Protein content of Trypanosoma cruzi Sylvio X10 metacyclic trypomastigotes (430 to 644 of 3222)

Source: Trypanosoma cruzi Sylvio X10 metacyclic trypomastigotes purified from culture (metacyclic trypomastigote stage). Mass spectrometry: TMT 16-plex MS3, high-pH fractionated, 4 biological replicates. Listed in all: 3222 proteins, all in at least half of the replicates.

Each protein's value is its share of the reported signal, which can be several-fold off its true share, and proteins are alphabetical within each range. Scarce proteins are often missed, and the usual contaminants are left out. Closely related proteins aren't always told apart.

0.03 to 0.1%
gene	accession	name
A0A8F8FLC1	A0A8F8FLC1	Dihydroxyacetone kinase
ATOM69	A0A3R7L8J6	ATOM69 protein
C3747_104g131	A0A2V2VKA1	S-adenosylmethionine synthase
C3747_108g91	A0A2V2WFB2	Putative heat shock protein 70
C3747_11g389	A0A2V2XGI3	Putative mitochondrial carrier protein
C3747_124g69	A0A2V2V804	Putative 60S ribosomal protein L11
C3747_12g423	A0A2V2XEB5	Putative Paraflagellar Rod Proteome Component 9
C3747_144g95	A0A2V2W7X4	BAR domain-containing protein
C3747_152g75	A0A2V2W770	CCR4-NOT transcription complex subunit 11
C3747_161g23	A0A2V2W617	Rhodanese domain-containing protein
C3747_18g355	A0A2V2VZT4	Putative ABC transporter
C3747_192g40	A0A2V2W168	Serine/threonine-protein phosphatase
C3747_1g173	A0A2V2XQ03	Putative Ras-related protein Rab4
C3747_1g70	A0A2V2W496	ADP-ribosylation factor
C3747_22g1374c	A0A2V2X7F8	Putative centrin-4
C3747_23g851c	A0A2V2X675	ACB domain-containing protein
C3747_24g308	A0A2V2X621	Kinesin motor domain-containing protein
C3747_258g25	A0A2V2VL43	Acyl carrier protein
C3747_2g113	A0A2V2XLQ1	Uncharacterized protein
C3747_313g15	A0A2V2VAW2	Putative thiolase protein-like protein
C3747_32g278	A0A2V2X2M2	Putative cytochrome b-domain protein
C3747_344g27	A0A2V2V4E5	Putative 60S ribosomal protein
C3747_55g148	A0A2V2WTR0	Proteasome regulatory non-ATPase subunit
C3747_59g212	A0A2V2WUS9	Putative ribonuclease mar1
C3747_63g8	A0A2V2WWU5	DNA/RNA-binding protein Alba-like domain-containing protein
C3747_6g2159c	A0A2V2XJ72	Putative cytochrome c
C3747_74g75	A0A2V2WPS6	ATP-dependent protease ATPase subunit HslU2
C3747_7g193	A0A2V2VRY8	Putative N-acetylglucosamine-6-phosphate deacetylase-like protein
C3747_83g43	A0A2V2WL46	Putative proteasome regulatory ATPase subunit 5
C3747_88g53	A0A2V2WJU5	Putative heat shock protein DNAJ
C3747_89g134	A0A2V2WIW4	Putative mitochondrial oligo U binding protein TBRGG1
C4B63_104g102	A0A2V2UXK8	Uncharacterized protein
C4B63_10g131	A0A2V2VRM6	EF-hand domain-containing protein
C4B63_10g522	A0A2V2VSZ8	FACT complex subunit
C4B63_11g25	A0A2V2VQN2	(d)CMP kinase
C4B63_11g305c	A0A2V2VQU0	Uncharacterized protein
C4B63_122g4	A0A2V2UPY8	Metal-dependent protein hydrolase
C4B63_133g39	A0A2V2UP29	Uncharacterized protein
C4B63_137g10	A0A2V2VXJ1	Coatomer subunit gamma
C4B63_14g170	A0A2V2VQV9	19S proteasome regulatory subunit
C4B63_14g246	A0A2V2VNZ1	Putative microtubule-associated protein
C4B63_157g32	A0A2V2UN67	Inosine-5'-monophosphate dehydrogenase
C4B63_16g134	A0A2V2VNM4	Succinate dehydrogenase iron-sulfur subunit
C4B63_17g216	A0A2V2VL67	Putative DnaJ
C4B63_18g1141c	A0A2V2VKJ5	Paraflagellar rod component
C4B63_18g208	A0A2V2VKN8	Meiosis-specific nuclear structural protein 1
C4B63_19g135	A0A2V2VJP9	Ubiquitin carboxyl-terminal hydrolase
C4B63_19g195	A0A2V2VIP8	Nuclear pore complex protein 158
C4B63_19g723c	A0A2V2VKW4	Protein G4
C4B63_19g76	A0A2V2VJI8	Uncharacterized protein
C4B63_1g76	A0A2V2VYH8	MSP domain-containing protein
C4B63_207g16	A0A2V2UKR3	Putative 40S ribosomal protein S2
C4B63_20g114	A0A2V2VNS1	Putative retrotransposon hot spot (RHS) protein
C4B63_20g349	A0A2V2VHL3	Uncharacterized protein
C4B63_218g30	A0A2V2UQJ3	Uncharacterized protein
C4B63_23g217	A0A2V2VIT8	Present in the outer mitochondrial membrane proteome 24
C4B63_23g226	A0A2V2VIS8	Right handed beta helix domain-containing protein
C4B63_23g230	A0A2V2VLE6	Putative intraflagellar transport protein C3
C4B63_24g176	A0A2V2VEZ1	End-binding protein 1
C4B63_255g16	A0A2V2UIU6	DNA-directed RNA polymerase subunit
C4B63_25g312	A0A2V2VJR6	Proteasome subunit alpha type
C4B63_26g214	A0A2V2VE60	Putative nucleolar RNA binding protein
C4B63_28g91	A0A2V2VFR5	Kinesin-like protein
C4B63_2g289	A0A2V2UU00	Heat shock protein 70 (Hsp70)
C4B63_2g455	A0A2V2W518	Putative Cytoplasmic dynein 2 heavy chain (DYNC2H1)
C4B63_30g290	A0A2V2VGV3	Putative mercaptopyruvate sulfurtransferase
C4B63_31g100	A0A2V2VAF0	WW domain-containing protein
C4B63_31g226	A0A2V2VB15	Putative glutamine dependent carbamoyl-phosphate synthase
C4B63_31g54	A0A2V2VEA2	Putative vesicle-associated membrane protein
C4B63_31g85	A0A2V2VGK1	Superoxide dismutase
C4B63_32g221	A0A2V2VCN9	Putative Glycerophosphoryl diester phosphodiesterase family
C4B63_38g168	A0A2V2V7D6	Adenylosuccinate lyase
C4B63_40g130	A0A2V2V901	CCDC81 HU domain-containing protein
C4B63_40g25	A0A2V2V6I0	Putative Biotin--acetyl-CoA-carboxylase ligase
C4B63_40g91	A0A2V2V921	2-methoxy-6-polyprenyl-1,4-benzoquinol methylase, mitochondrial
C4B63_41g208	A0A2V2V9W0	Serine/threonine-protein phosphatase
C4B63_42g63	A0A2V2V5P9	Adenosine kinase
C4B63_46g53	A0A2V2V9K1	Uncharacterized protein
C4B63_47g59	A0A2V2V2T1	Dynein heavy chain coiled coil stalk domain-containing protein
C4B63_49g64	A0A2V2V4U1	Intraflagellar transport protein-like protein
C4B63_49g65	A0A2V2V8E3	Putative farnesyl pyrophosphate synthase
C4B63_4g177	A0A2V2VYV6	AAA+ ATPase domain-containing protein
C4B63_4g201	A0A2V2VYY1	TOG domain-containing protein
C4B63_4g429	A0A2V2W136	Putative RNA-binding protein
C4B63_4g515	A0A2V2VY74	Uncharacterized protein
C4B63_51g104	A0A2V2V4E4	Actyltransferase-like protein
C4B63_52g143	A0A2V2V0T5	Multifunctional fusion protein
C4B63_52g168	A0A2V2V0R7	Uncharacterized protein
C4B63_54g62	A0A2V2V3G8	Putative proteasome activator protein pa26
C4B63_54g69	A0A2V2V3D7	Aspartate aminotransferase
C4B63_5g352	A0A2V2VXJ3	Present in the outer mitochondrial membrane proteome 10
C4B63_69g26	A0A2V2UWS6	mannosyl-glycoprotein endo-beta-N-acetylglucosaminidase
C4B63_6g220	A0A2V2VY33	Putative glycosomal membrane protein
C4B63_6g227	A0A2V2W2A5	Eukaryotic translation initiation factor 3 subunit E
C4B63_79g87	A0A2V2UVX8	phosphoglucomutase (alpha-D-glucose-1,6-bisphosphate-dependent)
C4B63_7g251	A0A2V2VUV1	EF-hand domain-containing protein
C4B63_7g444	A0A2V2VV79	Putative retrotransposon hot spot (RHS) protein
C4B63_7g59	A0A2V2VUZ9	PPM-type phosphatase domain-containing protein
C4B63_7g81	A0A2V2VV20	Twinfilin
C4B63_81g59	A0A2V2UV62	Glucokinase
C4B63_83g85	A0A2V2UYK5	Phospholipase B-like
C4B63_86g56	A0A2V2UY56	Putative glyceraldehyde-3-phosphate dehydrogenase
C4B63_8g188	A0A2V2VTS6	Ras-related protein Rab
C4B63_93g64	A0A2V2UYT5	Putative amidohydrolase
C4B63_95g32	A0A2V2UT59	C3H1-type domain-containing protein
ECC02_000347	A0A7J6YKU2	Protein mkt1
ECC02_002814	A0A7J6YDP7	WASH complex subunit strumpellin
ECC02_003877	A0A7J6Y9S0	C3H1-type domain-containing protein
ECC02_007059	A0A7J6Y109	TOG domain-containing protein
ECC02_008011	A0A7J6XYC5	Cyclic nucleotide-binding domain-containing protein
ECC02_008601	A0A7J6XVJ5	Hslvu proteolytic protein
KYNU	A0A2V2UNV9	Kynureninase
MOQ_003803	K2NBU4	Prohibitin
MOQ_003806	K2N325	Ubiquinol-cytochrome c reductase subunit 7
MOQ_004191	K2MXY3	Proteasome regulatory non-ATPase subunit 3, putative
MOQ_004784	K2N978	Protein kinase, putative
MOQ_005330	K2MUS2	Proteasome subunit alpha type
MOQ_006966	K2N3N6	Proteasome regulatory ATPase subunit 2, putative
P26643	P26643	Large ribosomal subunit protein P1
Q5XLF1	Q5XLF1	Paraflagellar rod protein PFR5
Rab5	Q58XP3	Putative Ras-related protein Rab5A
RibpS4	O62594	40S ribosomal protein S4
Tc00.1047053503703.40	Q4D867	Uncharacterized protein
Tc00.1047053503719.20	Q4CQU0	Small ribosomal subunit protein uS2
Tc00.1047053505843.24	Q4CVH2	Succinate dehydrogenase, putative
Tc00.1047053506413.80	Q4CXV1	Peptidyl-prolyl cis-trans isomerase
Tc00.1047053506573.30	Q4D3K0	Tyrosyl or methionyl-tRNA synthetase, putative
Tc00.1047053506583.60	Q4CWR1	Elongation factor G, mitochondrial
Tc00.1047053506977.90	Q4DBY0	Proteasome regulatory non-ATPase subunit 5, putative
Tc00.1047053507787.80	Q4DHS3	Paraflagellar rod component
Tc00.1047053508153.400	Q4E650	non-specific serine/threonine protein kinase
Tc00.1047053508411.10	Q4D8D3	Cofilin/actin depolymerizing factor, putative
Tc00.1047053508507.50	Q4CZP5	Stress-response A/B barrel domain-containing protein
Tc00.1047053508533.40	Q4D4Y5	Ecotin-like protein 2
Tc00.1047053509153.120	Q4DLR8	Medium-chain specific acyl-CoA dehydrogenase, mitochondrial
Tc00.1047053509339.10	Q4CLB1	Uncharacterized protein
Tc00.1047053509799.30	Q4DIJ8	G-actin binding protein, putative
Tc00.1047053510287.10	Q4CU79	Dynein light chain
Tc00.1047053511209.10	Q4CXR7	Vacuolar proton pump subunit B
Tc00.1047053511277.160	Q4E5H8	Ribosomal protein
Tc00.1047053511751.22	Q4DVW3	Ubiquitin-like domain-containing protein
Tc00.1047053511825.63	Q4DQ47	peptidylprolyl isomerase
TCDM_00228	V5BD26	galactokinase
TCDM_00376	V5BXF0	Quinone oxidoreductase
TCDM_00461	V5BBR4	Intraflagellar transport protein 140
TCDM_00515	V5BSA9	Sarcoplasmic reticulum glycoprotein
TCDM_00642	V5BWB7	methylcrotonoyl-CoA carboxylase
TCDM_00679	V5BBC2	AB hydrolase-1 domain-containing protein
TCDM_00967	V5BQS4	Cytochrome c oxidase assembly factor
TCDM_01100	V5DRE7	N-acetyltransferase subunit Nat1
TCDM_01135	V5BQE7	Intraflagellar transport protein 122 homolog
TCDM_01197	V5BA06	Cytochrome-c oxidase
TCDM_01307	V5BZ97	Asparagine synthetase a
TCDM_01468	V5BPL8	pyridoxal kinase
TCDM_01500	V5DQS1	Ubiquitin fusion degradation protein 2
TCDM_01548	V5BTR1	Aminopeptidase
TCDM_02057	V5BMN7	Tetratricopeptide repeat domain 39B
TCDM_02118	V5BX42	RNA-binding protein
TCDM_02127	V5B793	Eukaryotic translation initiation factor 3 subunit 7-like protein
TCDM_02137	V5BX52	Aldehyde dehydrogenase
TCDM_02319	V5DMZ5	Uncharacterized protein
TCDM_02490	V5B6A2	Phosphomannomutase-like protein
TCDM_02746	V5BUY7	Flagellum attachment zone protein 8
TCDM_02777	V5DLV2	Regulatory subunit of protein kinase a-like protein
TCDM_02831	V5BV57	glucose-6-phosphate 1-epimerase
TCDM_02859	V5BUR3	Radial spoke protein 3
TCDM_02932	V5DLP7	NADH dehydrogenase
TCDM_03024	V5B4W9	Flagellar radial spoke protein
TCDM_03040	V5DLG6	U-box domain protein
TCDM_03159	V5BTX8	Growth arrest-specific protein 8 domain-containing protein
TCDM_03208	V5BPJ0	non-specific serine/threonine protein kinase
TCDM_03229	V5DL00	Cilia- and flagella-associated protein 36
TCDM_03319	V5DKQ2	LsmAD domain-containing protein
TCDM_03354	V5BNW7	Flagellar Member 5
TCDM_03439	V5BNK4	Uncharacterized protein
TCDM_03454	V5BJ09	Cilia- and flagella-associated protein 206
TCDM_03536	V5DK53	L-2-hydroxyglutarate dehydrogenase, mitochondrial
TCDM_03589	V5BIV9	D-isomer specific 2-hydroxyacid dehydrogenase-protein
TCDM_03809	V5BSM8	Flagellum attachment zone protein 3
TCDM_04267	V5BR85	Generic methyltransferase
TCDM_04273	V5BH56	Uncharacterized protein
TCDM_04552	V5DH46	Ribonucleoside-diphosphate reductase
TCDM_04685	V5DH11	La RNA binding protein
TCDM_05062	V5DFU6	mannose-6-phosphate isomerase
TCDM_05464	V5AYP7	Trypanothione synthetase
TCDM_05606	V5DEM3	methionine--tRNA ligase
TCDM_05969	V5DDV1	Beta-adaptin
TCDM_06206	V5BLJ2	Fatty acyl CoA synthetase 2
TCDM_06378	V5BC30	Leucine-rich repeat protein
TCDM_06595	V5BGG8	Tyrosine aminotransferase
TCDM_06728	V5BKH0	J domain-containing protein
TCDM_06838	V5BB58	Uncharacterized protein
TCDM_07278	V5BJF4	Dihydrolipoamide acetyltransferase component of pyruvate dehydrogenase complex
TCDM_07480	V5AUE3	Uncharacterized protein
TCDM_07590	V5BE86	Eukaryotic translation initiation factor 3 subunit I
TCDM_07694	V5D9X8	Uncharacterized protein
TCDM_07856	V5BDP2	Dynein heavy chain
TCDM_07917	V5BDJ7	Fibronectin type-III domain-containing protein
TCDM_07968	V5BHZ2	Calcium motive P-type ATPase
TCDM_08151	V5ASY8	Uncharacterized protein
TCDM_08181	V5BCQ8	HECT-type E3 ubiquitin transferase
TCDM_08240	V5ASN2	Ribonucleoside-diphosphate reductase small chain
TCDM_08350	V5ASG2	Acetyl-coenzyme A synthetase
TCDM_08491	V5AS93	aspartate--tRNA ligase
TCDM_08578	V5BGP0	Acetyl-CoA carboxylase
TCDM_08678	V5D7N3	Uncharacterized protein
TCDM_08767	V5D7G9	Mitochondrial import receptor subunit
TCDM_08783	V5BBF6	Phosphatidylinositol 4-phosphate 5-kinase
TCDM_10216	V5D3X9	EF-hand domain-containing family member C2
TCDM_10416	V5BC23	Uncharacterized protein
TCDM_14074	V5BDP3	Ubiquitin-conjugating enzyme e2
TCDM_14134	V5BDG5	Anamorsin C-terminal domain-containing protein
TCDM_14147	V5AVE3	SKP1 component dimerisation domain-containing protein
TCDM_14336	V5BBM5	Ras-related protein rab-2a
Tcrab11	O60997	Putative GTP-binding protein RAB11